## Ixodes ricinus A0A0K8RCI1 – Probable methylmalonate-semialdehyde dehydrogenase [acylating], mitochondrial

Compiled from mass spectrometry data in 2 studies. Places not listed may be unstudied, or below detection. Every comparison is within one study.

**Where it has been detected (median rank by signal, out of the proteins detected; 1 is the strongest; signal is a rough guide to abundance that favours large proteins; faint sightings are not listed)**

• midgut | #350 of 930 (2 studies, 250 to 450)

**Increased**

• 3 days of feeding vs unfed [midgut of adult female Ixodes ricinus ticks]: 2-fold (n=3)
• 5 days of feeding vs unfed [midgut of adult female Ixodes ricinus ticks]: 1.8-fold (n=3)
• 4 days after detachment vs unfed [midgut of adult female Ixodes ricinus ticks]: 1.7-fold (n=3)
• 11 days after detachment vs unfed [midgut of adult female Ixodes ricinus ticks]: 2.5-fold (n=3)